# Liver proteome of mice with carbon tetrachloride-induced cirrhosis, 24 hours after vehicle infusion (1 to 250 of 1502)

C57BL/6 mice were given repeated intraperitoneal injections of carbon tetrachloride (CCl4) over several weeks to produce cirrhosis. CCl4 is converted by liver cytochrome P450 enzymes into a reactive radical that damages hepatocytes, and repeated exposure leads to scarring. These mice were the vehicle controls in a study of bone marrow cell therapy: they received culture medium instead of healthy bone marrow cells by infusion into the bone marrow, and their livers were collected 24 hours later.

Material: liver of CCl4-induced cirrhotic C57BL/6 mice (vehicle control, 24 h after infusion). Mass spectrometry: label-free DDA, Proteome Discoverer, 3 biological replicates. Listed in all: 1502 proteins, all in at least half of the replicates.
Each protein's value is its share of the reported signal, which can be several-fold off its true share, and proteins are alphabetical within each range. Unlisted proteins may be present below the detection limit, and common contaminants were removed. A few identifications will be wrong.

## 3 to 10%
Cps1.

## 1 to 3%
Alb; Aldob; Ass1; Bhmt; Fabp1; Gsta3; Gstm1; Hba; Hbb-b1; Krt8.

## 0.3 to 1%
Acaa2; Adh1; Ahcy; Aldh1a1; Aldh1b1; Aldh1l1; Aldh2; Aldh4a1; Aldh6a1; Apoa1; Apoe; Arg1; Asl; Atp5f1a; Atp5f1b; Cat; Dbi; Eef1a1; Eno1; Fasn.
Fbp1; Ftl1; Gapdh; Got1; Got2; Gstp1; H1-2; H2bc3; H3c1; H4c1; Hadh; Hmgcs2; Hpd; Hspa5; Hspa8; Hspa9; Hspd1; Idh1; Krt18; Mdh1.
Mdh2; Myh9; P4hb; Pah; Pdia3; Prdx1; Rgn; Rida; Rrbp1; Scp2; Selenbp2; Slc25a5; Sod1; Sord; Tkfc; Tpi1; Uox.

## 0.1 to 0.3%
Aass; Acaa1b; Acadl; Acat1; Acat2; Acly; Aco2; Acox1; Acox2; Acsl1; Actb; Actn4; Adh5; Adk; Akr1c6; Aldh7a1; Amy2a5; Anxa5; Anxa6; Atp5pd; Atp5po; Ca3.
Calr; Cbr1; Cct8; Cd63; Ces1d; Ces3a; Cox6c; Cth; Ctnna1; Cyb5a; Cycs; Cyp2a12; Cyp2c29; Cyp2d10; Cyp2f2; Ddt; Decr1; Dmgdh; Echs1; Eea1; Eef2; Ephx1.
Ephx2; Etfa; Etfb; Fah; Fh; Fmo5; Ftcd; Fth1; Glo1; Glud1; Glyat; Gnmt; Gpd1; Gpi; Gpx1; Gsta1; Gstk1; Gstm3; Gstz1; H2ax; Hadha; Hal.
Hmgb1; Hpx; Hsd11b1; Hsd17b4; Hsp90ab1; Hsp90b1; Hspe1; Immt; Inmt; Keg1; Lap3; Ldha; Lmna; Mat1a; Mtco2; Mthfd1; Mup6; Nat8f2; Nme1; Nme2; Otc; Pc.
Pcbd1; Pgam1; Pgd; Pgk1; Pgm1; Phb2; Phyh; Ppa1; Ppia; Prdx5; Prdx6; Prelp; Pygl; Qdpr; Qprt; Rangap1; Rdh7; Rplp0; Rps18; Rps19; Rps3a; Sardh.
Sdhb; Sds; Sec14l2; Serpina1a; Serpina1d; Slc25a13; Sod2; Sptan1; Suclg2; Taldo1; Tf; Tkt; Tln1; Tln2; Tpm1; Tst; Ttr; Tuba4a; Tubb4b; Uba52; Ugt1a1; Ugt2b17.
Uqcrc2; Uroc1; Vcl; Vim; Ywhae; Ywhag; Ywhaz.

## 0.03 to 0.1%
Acadm; Acadvl; Acsl5; Ak3; Akr1a1; Aldh8a1; Aldh9a1; Apoa4; Atp5f1c; Bcap31; Ces1f; Cpt2; Cs; Cyp2e1; Cyp3a11; Eef1g; Fga; Gsta4; Gulo; Hadhb; Hmgcl; Hsd17b13; Mttp; Pdcd6ip; Pdia4.
Pdia6; Pecr; Pgrmc1; Ppib; Ppp2r1a; Psme1; Rab1a; Rpl35; Rps25; Rps3; Rps4x; Sdha; Slc25a3; Sptbn1; Stip1; Ugp2; Uqcrc1; Uqcrq.

The most abundant proteins are typical of hepatocytes, led by carbamoyl-phosphate synthase 1, and three other urea cycle enzymes, argininosuccinate synthase, argininosuccinate lyase and arginase-1, also rank high. Hemoglobin alpha and beta chains are among the top proteins because liver tissue holds a lot of blood. Keratins 8 and 18 are the normal intermediate filaments of hepatocytes.